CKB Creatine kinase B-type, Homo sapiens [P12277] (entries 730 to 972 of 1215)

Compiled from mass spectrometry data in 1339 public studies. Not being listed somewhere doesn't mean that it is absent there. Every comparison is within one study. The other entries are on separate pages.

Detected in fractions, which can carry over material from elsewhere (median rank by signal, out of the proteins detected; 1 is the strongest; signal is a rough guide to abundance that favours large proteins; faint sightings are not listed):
• T128 cells, cell surface [no. 99 of 2800 (1 study)]
• brain, extracellular vesicles [no. 97 of 2400 (2 studies, 16 to 180)]
• cerebellum, extracellular matrix [no. 39 of 390 (1 study)]
• HEK293 cells, culture medium [no. 100 of 2500 (1 study)]
• HEK293T cells, microsomes [no. 160 of 6400 (1 study)]
• HEK293T cells, lysosomes [no. 110 of 2700 (1 study)]
• hippocampus, RIPA buffer extract [no. 130 of 4200 (1 study)]
• C91/PL cells, virions (Homo sapiens with Human T-lymphotropic virus 1) [no. 96 of 2100 (1 study)]
• angular gyrus, sarkosyl-insoluble fraction [no. 180 of 7500 (1 study)]
• pancreatic cancer stem cells, culture medium [no. 83 of 1400 (1 study)]
• HEK293 cells, mitochondria [no. 120 of 2900 (7 studies, 73 to 600)]
• stomach, ultrafiltrate fraction (<10 kDa) [no. 46 of 410 (1 study)]
• iPSC-derived cardiomyocytes, culture medium [no. 89 of 1500 (1 study)]
• prefrontal cortex, extracellular matrix [no. 43 of 350 (1 study)]
• hippocampus, lysis buffer extract [no. 160 of 4300 (1 study)]
• Expi293F cells, extracellular vesicles [no. 140 of 2900 (1 study)]
• HEK293T cells, culture medium [no. 110 of 1600 (1 study)]
• COLO 205 cells, culture medium [no. 130 of 2200 (1 study)]
• glioblastoma cells, culture medium [no. 140 of 2300 (2 studies, 41 to 230)]
• HEK293T cells, extracellular vesicles [no. 140 of 2300 (4 studies, 59 to 150)]
• SK-N-BE(2)-C cells, plasma membrane [no. 210 of 4900 (1 study)]
• HCC4018 cells, culture medium [no. 120 of 1500 (1 study)]
• HEK293T cells, virus-like particles [no. 38 of 150 (1 study)]
• pancreatic cells, culture medium [no. 62 of 370 (1 study)]
• brain tumor, extracellular matrix [no. 60 of 340 (1 study)]
• spinal microtissues, culture medium [no. 95 of 830 (1 study)]
• cerebral organoids, extracellular vesicles [no. 120 of 1300 (1 study)]
• HEK293F cells, microsomes [no. 200 of 3500 (1 study)]
• HIPEC cells, extracellular vesicles (Homo sapiens with Human betaherpesvirus 5) [no. 160 of 2300 (1 study)]
• gastric mucus, mucus [no. 110 of 970 (1 study)]
• Man-13 embryonic stem cells, culture medium [no. 180 of 2300 (1 study)]
• HEK293T cells, mitochondria [no. 200 of 2800 (3 studies, 180 to 720)]
• retinal pigment epithelium, mitochondria-enriched fraction [no. 240 of 4100 (1 study)]
• blood, depleted of abundant proteins [no. 120 of 1100 (1 study)]
• 1411H cells, culture medium [no. 120 of 990 (1 study)]
• tumoroids, culture medium [no. 110 of 760 (1 study)]
• PANC-1 cells, culture medium [no. 210 of 2800 (1 study)]
• THP-1 cells, culture medium [no. 180 of 2000 (1 study)]
• K562 cells, NP-40-soluble fraction [no. 300 of 5400 (1 study)]
• Jurkat cells, nucleus [no. 180 of 1900 (1 study)]
• IMR-5 cells, plasma membrane [no. 270 of 4500 (1 study)]
• HIPEC cells, extracellular vesicles [no. 200 of 2200 (1 study)]
• prefrontal cortex, small extracellular vesicles [no. 95 of 510 (1 study)]
• C-33 A cells, cytoplasm [no. 200 of 2300 (1 study)]
• HEK293 cells, extracellular vesicles [no. 120 of 770 (1 study)]
• amniotic epithelial cells, culture medium [no. 130 of 890 (1 study)]
• appendix, lysosome-enriched fraction [no. 210 of 2100 (1 study)]
• HCT116 cells, extracellular vesicles [no. 200 of 1800 (1 study)]
• neuroblastoma xenograft, plasma membrane [no. 300 of 4300 (1 study)]
• urine, extracellular vesicles [no. 180 of 1500 (9 studies, middle half 160 to 290)]
• MDA-MB-231 cells, sheddome supernatant [no. 210 of 2100 (1 study)]
• HCT116 cells, membranes [no. 260 of 3100 (2 studies, 190 to 320)]
• lung, soluble fraction [no. 220 of 2300 (1 study)]
• skin, cellular extract [no. 180 of 1500 (1 study)]
• amniotic mesenchymal stem cells, culture medium [no. 150 of 970 (1 study)]
• COLO 205 cells, extracellular vesicles [no. 220 of 2100 (1 study)]
• H522 cells, culture medium [no. 170 of 1300 (1 study)]
• HEK293F cells, sucrose cushion pellet [no. 220 of 2000 (1 study)]
• cerebrospinal fluid, extracellular vesicles [no. 110 of 470 (1 study)]
• KU812 cells, RNA-binding proteome [no. 200 of 1400 (1 study)]
• Kelly cells, culture medium [no. 140 of 690 (1 study)]
• amniotic fluid, extracellular vesicles [no. 310 of 3400 (3 studies, 290 to 380)]
• LoVo cells, culture medium [no. 250 of 2100 (1 study)]
• THP-1 macrophages, culture medium [no. 110 of 430 (1 study)]
• induced pluripotent stem cells, culture medium [no. 220 of 1600 (1 study)]
• aortic valve, extracellular vesicles [no. 170 of 900 (1 study)]
• SH-SY5Y cells, mitochondria [no. 300 of 3000 (1 study)]
• BEAS-2B cells, cytoplasm [no. 350 of 3800 (1 study)]
• monocyte-derived macrophages, culture medium [no. 180 of 930 (1 study)]
• aorta, anion exchange early peak [no. 200 of 1200 (1 study)]
• adipocytes, culture medium [no. 240 of 1600 (1 study)]
• HT-29 cells, culture medium [no. 280 of 2200 (1 study)]
• brain, total lysate [no. 200 of 1100 (1 study)]
• HPDE H6c7 cells, culture medium [no. 150 of 510 (1 study)]
• K562 cells, lysosomes [no. 410 of 3700 (1 study)]
• IMR-90 cells, soluble fraction [no. 570 of 7100 (1 study)]
• HBEC34-KT cells, culture medium [no. 250 of 1400 (1 study)]
• HCT116 cells, mitochondria [no. 360 of 2700 (1 study)]
• MEG-01 cells, secretome [no. 340 of 2300 (1 study)]
• colorectal cancer organoids, culture medium [no. 450 of 3700 (1 study)]
• HEK293 cells, polysome fractions 9-10 [no. 400 of 2900 (1 study)]
• SH-SY5Y cells, extracellular neuromelanin-like granules [no. 340 of 1900 (1 study)]
• NLF cells, plasma membrane [no. 540 of 4300 (1 study)]
• kidney organoids, extracellular matrix [no. 500 of 3500 (1 study)]
• PC-3 cells, extracellular vesicles [no. 520 of 3600 (1 study)]
• H2228 cells, culture medium [no. 320 of 1300 (1 study)]
• Ewing sarcoma xenograft tumors, plasma membrane (Homo sapiens with Mus musculus) [no. 390 of 1800 (1 study)]
• bronchoalveolar lavage fluid, depleted of abundant proteins [no. 380 of 1700 (1 study)]
• Brodmann area 39 cortex, sarkosyl-insoluble fraction [no. 330 of 1200 (1 study)]
• HEK293F cells, nucleus [no. 680 of 5100 (1 study)]
• K562 cells, extracellular vesicles [no. 400 of 1700 (2 studies, 260 to 530)]
• Kelly cells, plasma membrane [no. 550 of 3400 (1 study)]
• kidney organoids, cellular fraction [no. 610 of 4100 (1 study)]
• nasal epithelial cells, mucus [no. 610 of 4000 (1 study)]
• HEK293 cells, exported nanoparticle-condensate complexes [no. 500 of 2500 (1 study)]
• virions (Human betaherpesvirus 5 with Homo sapiens) [no. 540 of 2800 (1 study)]
• MDA-MB-231 cells, cytosol [no. 670 of 4200 (1 study)]
• aorta, whole extract [no. 360 of 1200 (1 study)]
• HT-29 cells, extracellular vesicles [no. 510 of 2300 (1 study)]
• HAP1 cells, mitochondria [no. 560 of 2700 (1 study)]
• NCI-H358 cells in decellularized lung scaffold, extracellular matrix extract (Homo sapiens with Rattus norvegicus) [no. 600 of 3000 (1 study)]
• LoVo cells, extracellular vesicles [no. 510 of 2000 (1 study)]
• U2OS cells, nucleus [no. 640 of 3100 (1 study)]
• HCT116 cells, nucleus [no. 690 of 3500 (3 studies, 170 to 840)]
• Huh7 cells, cytoplasm [no. 900 of 5700 (1 study)]
• bronchial epithelial cells, mucus [no. 760 of 4000 (1 study)]
• 3D bone model, culture medium [no. 580 of 2300 (1 study)]
• fibroblasts, mitochondria-enriched membranes [no. 700 of 3100 (1 study)]
• HEK293 cells, polysome fractions 11-20 [no. 620 of 2300 (1 study)]
• MDA-MB-231 cells, culture medium [no. 720 of 2800 (2 studies, 660 to 780)]
• H1299 cells, nuclear inclusions [no. 810 of 3300 (1 study)]
• SW480 cells, culture medium [no. 1000 of 5100 (1 study)]
• HEK293 cells, Sarkosyl-soluble fraction [no. 930 of 3300 (1 study)]
• virions (Zaire ebolavirus with Homo sapiens) [no. 940 of 3300 (1 study)]
• NCCIT cells, membranes [no. 990 of 3400 (1 study)]

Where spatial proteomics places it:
• cytosol [U2OS cells, Flp-In 293 cells, HEK293 cells, SGBS adipocytes, SGBS preadipocytes, iNeurons, iPSC-CMs, CFBE41o- cells]
• cytoplasm [MRC-5 cells, fibroblasts, liver]

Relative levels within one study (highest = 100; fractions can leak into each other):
• prostate cancer cell lines 100, bone cancer cell lines 23, autonomic ganglia cancer cell lines 14, thyroid cancer cells 10, down to kidney cancer cell lines 4
• LCC2 cells 100, HCC70 cells 99, SK-BR-3 cells 72, BT-549 cells 48, down to HCC1569 cells 27
• CAL-51 cells 100, HCC1143 cells 85, MDA-MB-157 cells 64, HCC38 cells 38, down to T47D cells 15
• MDA-MB-453 cells 100, SUM185PE cells 50, HCC1599 cells 27, MDA-MB-468 cells 18, down to HCC1937 cells 16
• SQ20B cells 100, JSQ-3 cells 78, SCC61 cells 9
• neural progenitor cells 100, cortical neurons 67, induced pluripotent stem cells 14
• embryoid bodies 100, induced pluripotent stem cells 47, foreskin fibroblasts 13
• induced pluripotent stem cells 100, HT-29 cells 99, RKO cells 15
• embryoid bodies 100, embryonic stem cells 63, foreskin fibroblasts 42
• embryonic stem cells 100, embryoid bodies 70, foreskin fibroblasts 46
• HEL92.1.7 cells 100, SET-2 cells 90, ME-1 cells 61, Kasumi-1 cells 57, down to KG-1a cells 1
• G-361 cells 100, SK-MEL-1 cells 73, A375 cells 20, RPMI-7951 cells 13, down to SK-MEL-3 cells 2
• MDA-MB-453 cells extracellular vesicles 100, ZR-75 cells extracellular vesicles 7, MDA-MB-231 cells extracellular vesicles 4, MCF7 cells extracellular vesicles 1
• COR-L24 cells 100, TT cells 47, KYSE-270 cells 25, SU.86.86 cells 1
• embryonic stem cells 100, foreskin fibroblasts 10, 2102Ep cells 8
• lung alveoli 100, mature scar 94, fibroblastic foci 41
• medial ganglionic eminence 100, lateral ganglionic eminence 95, dorsal subventricular zone 82, striatum 30, down to spinal cord 20
• Caco-2 cells membranes 100
• induced pluripotent stem cells 100, iPSC-derived endothelial cells 19, HUVEC 1
• HEK293T cells 100, CAL-33 cells 4, SK-N-AS cells 2, Jurkat cells 1
• skull 100, pelvis 38, vertebra 31
• adipocytes 100, white adipose tissue 37, stromal vascular fraction 13
• HEK293T cells 100, HCT116 cells 38, U2OS cells 6, RPE1 cells 1
• HuH-6 cells 100, Huh7 cells 34, Hep3B cells 13, SNU-182 cells 12, down to HLF cells 1
• K562 cells 100, LPS141 cells 21, NCI-H1975 cells 2, MCF7 cells 2, down to SK-MEL-2 cells 1
• lung cancer cell lines culture medium 100, cancer-associated fibroblasts culture medium 80, colorectal cancer cell lines culture medium 74, pancreatic cancer cell lines culture medium 54
• SW1990 cells 100, PANC-1 cells 30
• HEK293 cells 100, LNCaP cells 37, K562 cells 25, HepG2 cells 8, down to RKO cells 1
• Huh-6 cells 100, Huh7 cells 34, Hep3B cells 13, SNU-182 cells 12, down to PH5CH-LTm cells 1
• NCI-H23 cells culture medium 100, NCI-H1975 cells culture medium 28, NCI-H1437 cells culture medium 9
• GIN31 cells 100, astrocytes 75
• GIN31 cells membranes 100, astrocytes membranes 71
• PANC-1 cells 100, PANC-1 and stellate cell co-culture 78, pancreatic stellate cells 17
• NIH:OVCAR-3 cells 100, KURAMOCHI cells 72, IGROV1 cells 60, CaOV3 cells 57, down to JHOC-5 cells 1
• fractions of neural stem cells: cytosol 100, whole 95, nucleus 21
• K562 cells 100, MOLM-16 cells 69, NOMO-1 cells 17
• fractions of aorta: anion exchange early peak 100, whole extract 19, anion exchange late peak 18
• fractions of aorta: whole extract 100, anion exchange late peak 43, heparin cation exchange peak 10
• fractions of MDA-MB-231 cells: small extracellular vesicles 100, motile vesicles 86, large extracellular vesicles 66, blebbisomes 50

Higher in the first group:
• human 22Rv1 prostate cancer cells vs human RWPE-1 benign prostate epithelial cells | 22Rv1 prostate cancer cells vs benign RWPE-1 cells, both in MEM | 6.6-fold (n=3)
• 3D intestinal tissue model of human colon | Entamoeba histolytica infection vs uninfected | 2.7-fold (n=3)
• human AC16 cardiomyocyte cell line cells | shRPL3 with RPL3L expression vs parental RPL3-expressing cells, both with doxycycline for 8 days | 1.6-fold (n=3)
• FACS-purified hCD45+ hCD33+ leukemic blasts from acute myeloid leukemia | second-passage xenograft vs primary sample | quantified only in Xenograft P2 (n=5)
• human ASC/TERT1 adipose-derived mesenchymal stem cells carrying an empty vector | osteogenic induction for 14 days vs growth medium (day 0), mock control cells | 35-fold (n=3)
• human ASC/TERT1 adipose-derived mesenchymal stem cells carrying a control shRNA vector | osteogenic induction for 14 days vs growth medium (day 0), control shRNA cells | 30-fold (n=3)
• primary human brain astrocytes cultured from healthy cortical tissue | SARS-CoV-2 infection vs mock | 1.9-fold (n=3)
• primary human brain astrocytes cultured from healthy cortical tissue | HIV-1 and SARS-CoV-2 co-infection vs mock | 1.9-fold (n=3)
• primary B cells isolated from human peripheral blood and cultured | EBV infection (2 days) vs uninfected | 2.3-fold (n=3)
• primary B cells isolated from human peripheral blood and cultured | EBV infection (4 days) vs uninfected | 4.2-fold (n=3)
• primary B cells isolated from human peripheral blood and cultured | EBV infection (7 days) vs uninfected | 5-fold (n=3)
• primary B cells isolated from human peripheral blood and cultured | EBV infection (14 days) vs uninfected | 4.3-fold (n=3)
• human BT-549 breast cancer cells vs human MCF-10A breast epithelial cells | BT-549 triple-negative breast cancer cells vs non-tumorigenic MCF-10A cells | 15-fold (n=9)
• human C3A hepatocellular carcinoma cells | 3D culture vs 2D culture | 13-fold (n=3)
• human Calu-3 lung adenocarcinoma cells | ancestral SARS-CoV-2 (7 days) vs UV-inactivated ancestral virus | 1.4-fold (n=3)
• human Calu-3 lung adenocarcinoma cells | ancestral SARS-CoV-2 (7 days) vs not infected | 1.5-fold (n=3)
• human Calu-3 lung adenocarcinoma cells | alpha variant SARS-CoV-2 (7 days) vs not infected | 2.4-fold (n=3)
• human cerebral organoids derived from stem cells | day 25 vs day 0 of differentiation | 1.3-fold (n=4)
• human cerebral organoids derived from stem cells | day 43 vs day 0 of differentiation | 2.2-fold (n=4)
• human cerebral organoids derived from stem cells | day 70 vs day 0 of differentiation | 2.4-fold (n=4)
• human cerebral organoids derived from stem cells | day 120 vs day 0 of differentiation | 2.8-fold (n=4)
• cerebrospinal fluid from human patients | subarachnoid hemorrhage vs control | 2.4-fold (n=4)
• differentiated epithelial cells of human colon organoids grown in vitro vs stem cells of human colon organoids grown in vitro | differentiated cells vs stem cells | 4.1-fold (n=3)
• goblet cells of human colon organoids grown in vitro vs stem cells of human colon organoids grown in vitro | goblet cells vs stem cells | 2.2-fold (n=3)
• 10-week cortical organoids differentiated from human induced pluripotent stem cells vs human induced pluripotent stem cells (UCLiOO017-A-1 line) | cortical organoids (IDMA medium) vs undifferentiated iPSCs | 4.8-fold (n=3)
• 10-week cortical organoids differentiated from human induced pluripotent stem cells vs human induced pluripotent stem cells (UCLiOO017-A-1 line) | cortical organoids (BrainPhys medium) vs undifferentiated iPSCs | 4.6-fold (n=3)
• conditioned medium of human H1299 leader subpopulation cells vs conditioned medium of human H1299 follower subpopulation cells | leader vs follower subpopulation | 2-fold (n=4)
• human neural stem cells differentiated in culture for 14 days vs human neural stem cells in culture | 14 days of differentiation (PBS) vs undifferentiated | 2.1-fold (n=3)
• human neocortex-derived neuroepithelial stem cell cultures | 30 days of differentiation vs undifferentiated stem cells | 1.9-fold (n=3)
• human neocortex-derived neuroepithelial stem cell cultures | 60 days of differentiation vs undifferentiated stem cells | 1.9-fold (n=3)
• human neocortex-derived neuroepithelial stem cell cultures | 90 days of differentiation vs undifferentiated stem cells | 2.1-fold (n=3)
• human neocortex-derived neuroepithelial stem cell cultures | 120 days of differentiation vs undifferentiated stem cells | 2.9-fold (n=2)
• adipocytes differentiated in culture from stromal vascular fraction cells of human subcutaneous adipose tissue | rosiglitazone vs solvent control | 6.6-fold (n=7)
• conditioned medium of human DiFi colorectal cancer cells | 3D bioreactor vs 2D plate culture, exomeres | 24-fold (n=3)
• conditioned medium of human DiFi colorectal cancer cells | 3D bioreactor vs 2D plate culture, supermeres | 12-fold (n=3)
• embryoid bodies differentiated from human hi12 iPSCs vs human hi12 induced pluripotent stem cells | embryoid bodies vs iPSCs | 2.1-fold (n=3)
• embryoid bodies differentiated from human H9 embryonic stem cells vs human H9 embryonic stem cells | embryoid body differentiation vs undifferentiated stem cells | 1.6-fold (n=3)
• esophageal biopsies from humans | Barrett's esophagus vs normal esophagus | 16-fold (n=5)
• human HCC827 lung adenocarcinoma cells | gefitinib-resistant HCC827/GR vs parental HCC827 | 3.5-fold (n=3)
• crude chromatin fraction of human HEK293 cells | heat shock vs control | 5.4-fold (n=3)
• crude chromatin fraction of human HEK293 cells | heat shock followed by recovery vs control | 4.8-fold (n=3)
• extracellular vesicles from human HEK-293T cells | TSPAN2 overexpression vs CD63 overexpression | 1.7-fold (n=3)
• CD34-positive hematopoietic stem cells from mobilized peripheral blood of healthy donors, expanded in vitro | 14 days on 3D PDMS scaffolds vs day 0 | 3.5-fold (n=4)
• human induced pluripotent stem cells undergoing hepatogenic differentiation | day 12 of hepatogenic differentiation vs day 0 undifferentiated | 6.9-fold (n=4)
• human induced pluripotent stem cells undergoing hepatogenic differentiation | day 12 of HC3X differentiation vs day 0 undifferentiated | 7.2-fold (n=4)
• human induced pluripotent stem cells undergoing hepatogenic differentiation | day 20 of HC3X differentiation vs day 0 undifferentiated | 6.4-fold (n=4)
• hepatic progenitor cells (day 9 of differentiation) derived from human embryonic stem cells | HNF4A DNA-binding domain deletion vs wild type, at day 9 | 3.4-fold (n=4)
• hepatic progenitor cells (day 9 of differentiation) derived from human embryonic stem cells | HNF4A SUMO consensus motif mutant (K365R, D367A) vs wild type, at day 9 | 2.1-fold (n=4)
• human HepG2 cells | JMJD5 knockout vs wild type | 1.5-fold (n=3)
• human embryonic stem cell-derived skeletal muscle myotubes (GENEA016 line) differentiated in culture | follistatin vs untreated | 1.6-fold (n=3)
• human HFF-1 foreskin fibroblasts | HCMV infection (72 h) vs mock, in wild-type cells | 1.5-fold (n=4)
• human HFF-1 foreskin fibroblasts | HCMV infection (48 h) vs mock, in ZAP knockout cells | 1.6-fold (n=4)
• human HFF-1 foreskin fibroblasts | HCMV infection (72 h) vs mock, in ZAP knockout cells | 2.8-fold (n=4)
• human HL-60 acute myeloid leukemia cells | venetoclax-azacitidine resistant subline vs parental | 3.2-fold (n=4)
• human HL-60 cells | ATRA (10 µM, 72 h) vs no ATRA, wild type | 4.5-fold (n=2)
• human HL-60 clone 15 cells | sodium butyrate (0.5 mM, 5 days) vs undifferentiated | 5.6-fold (n=4)
• human HL-60 clone 15 cells | sodium butyrate plus IL-5 (5 days) vs undifferentiated | 7.5-fold (n=4)
• human HT29 colorectal cancer cells | PHD2 and GSTP1 double knockout vs control | 1.5-fold (n=3)
• human HT-29 colorectal adenocarcinoma cells | 25 µM mitragynine (24 h) vs DMSO vehicle | 1.7-fold (n=5)
• human Huh7.5 hepatoma cells transduced with lentivirus | Zika virus infection vs mock, in empty-vector control cells | 1.6-fold (n=4)
• human imBMEP-A immortalized bone marrow erythroid progenitor cells | day 7 vs day 0 of differentiation | 2.6-fold (n=8)
• NP-40-insoluble fraction of human IMR90 lung fibroblasts | replicative senescent vs proliferative | 2.4-fold (n=4)
• NP-40-insoluble fraction of human IMR90 lung fibroblasts | replicative senescent vs proliferative, both ATP-supplemented | 2.1-fold (n=4)
• NP-40-soluble fraction of human IMR90 lung fibroblasts | replicative senescent vs proliferative, both ATP-supplemented | 1.5-fold (n=4)
• human IMR90 lung fibroblasts | replicative senescent vs proliferative cells | 1.5-fold (n=4)
• human IMR90 lung fibroblasts | replicative senescence vs proliferative cells | 1.6-fold (n=4)
• human IMR90 lung fibroblasts | replicative senescence vs proliferative | 1.7-fold (n=4)
• human IMR90 lung fibroblasts | replicative senescence vs proliferative, both treated with 8 uM Bortezomib for 4 h | 1.8-fold (n=4)
• induced hepatocytes differentiated from human iPSCs in culture vs human induced pluripotent stem cells | induced hepatocytes vs iPSCs, both control | 3.3-fold (n=5)
• human hiPSC-derived Ngn2-induced neurons vs human hiPSCs | Ngn2-induced neurons (18 days) vs hiPSCs | 6.6-fold (n=2)
• H9 human embryonic stem cells differentiating into induced neurons by NGN2 induction | day 2 vs day 0 of neuronal differentiation | 1.4-fold (n=2)
• H9 human embryonic stem cells differentiating into induced neurons by NGN2 induction | day 4 vs day 0 of neuronal differentiation | 1.7-fold (n=2)
• H9 human embryonic stem cells differentiating into induced neurons by NGN2 induction | day 6 vs day 0 of neuronal differentiation | 3-fold (n=2)
• H9 human embryonic stem cells differentiating into induced neurons by NGN2 induction | day 8 vs day 0 of neuronal differentiation | 6.3-fold (n=2); this study has 2 more such comparisons
• human iPSC-derived NGN2-induced glial-free excitatory neurons (igNeurons) differentiated from iPSCs | 9 days of differentiation vs undifferentiated iPSCs | 6.4-fold (n=3)
• human iPSC-derived NGN2-induced glial-free excitatory neurons (igNeurons) differentiated from iPSCs | day 40 neurons vs undifferentiated iPSCs | 2.9-fold (n=3)
• human iPSC-derived cells carrying doxycycline-inducible NGN2, cultured feeder-free | day 7 of neuronal induction vs undifferentiated iPSCs | 3.8-fold (n=3)
• human iPSC-derived cells carrying doxycycline-inducible NGN2, cultured feeder-free | day 14 of neuronal induction vs undifferentiated iPSCs | 2.6-fold (n=3)
• decellularized extracellular matrix deposited by iPSC-derived cardiac fibroblasts | pro-fibrotic conditions (no bFGF, higher seeding density) vs control (bFGF) | 2.9-fold (n=3)
• macrophages differentiated from human induced pluripotent stem cells | IFNγ plus LPS (48 h) vs untreated | quantified only in M1 IFNγ+LPS (n=3)
• human iPSC-derived macrophages (KOLF2 line) differentiated in culture | LPS (6 h) vs unstimulated | 2.7-fold (n=3)
• human iPSC-derived macrophages (KOLF2 line) differentiated in culture | LPS (24 h) vs unstimulated | 4.3-fold (n=3)
• human KOLF2.1J iPSCs differentiated into neurons in culture | day 3 of neuronal differentiation vs undifferentiated iPSCs | 5.9-fold (n=5)
• human KOLF2.1J iPSCs differentiated into neurons in culture | day 7 of neuronal differentiation vs undifferentiated iPSCs | 11-fold (n=5)
• human KOLF2.1J iPSCs differentiated into neurons in culture | day 10 of neuronal differentiation vs undifferentiated iPSCs | 12-fold (n=5)
• human KOLF2.1J iPSCs differentiated into neurons in culture | day 14 of neuronal differentiation vs undifferentiated iPSCs | 12-fold (n=5); this study has 2 more such comparisons
• human NGN3-inducible iPSC-derived neurons (NGN3m line) differentiated in culture | day 3 vs day 0 of doxycycline-induced NGN3 differentiation | 3.5-fold (n=3)